Xenopus laevis coil, Coilin

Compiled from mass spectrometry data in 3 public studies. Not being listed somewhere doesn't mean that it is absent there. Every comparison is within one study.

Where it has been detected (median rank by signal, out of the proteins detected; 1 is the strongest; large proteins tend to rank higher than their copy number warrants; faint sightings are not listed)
• oocytes — no. 3200 of 5100 (1 study)

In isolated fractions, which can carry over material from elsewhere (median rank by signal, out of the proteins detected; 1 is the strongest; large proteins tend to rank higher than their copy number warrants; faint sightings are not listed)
• egg extract, chromatin — no. 120 of 1100 (2 studies, 110 to 120)

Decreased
• UV-C irradiated DNA vs untreated DNA [sperm chromatin re-isolated from Xenopus laevis egg extract]: 2.3× (n=4)
• Polk depletion vs mock depletion, on UV-C treated sperm chromatin [chromatin-bound proteins from sperm chromatin incubated in Xenopus laevis egg extract]: 2.1× (n=4)